**Rattus norvegicus Tut4 (RNA uridylyltransferase)**

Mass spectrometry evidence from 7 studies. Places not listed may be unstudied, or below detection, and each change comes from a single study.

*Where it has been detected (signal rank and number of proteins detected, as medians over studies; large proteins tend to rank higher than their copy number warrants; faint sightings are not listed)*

prostate	#1300 of 3900 (1 study)
heart primordium	#2200 of 7200 (1 study)
primitive heart tube	#2500 of 7100 (1 study)
INS-1E cells	#3600 of 10000 (1 study)
bone marrow mesenchymal stromal cells	#3700 of 7300 (1 study)
liver	#3300 of 5900 (2 studies, 2700 to 4000)
neurointermediate lobe of pituitary	#4500 of 7800 (1 study)

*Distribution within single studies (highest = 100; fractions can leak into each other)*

fractions of INS-1E cells: cytoplasm 100, whole 68, membranes 60, nucleus 35

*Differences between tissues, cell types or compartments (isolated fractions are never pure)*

Rattus norvegicus INS-1E cells | nucleus vs total lysate | 2x lower (n=3)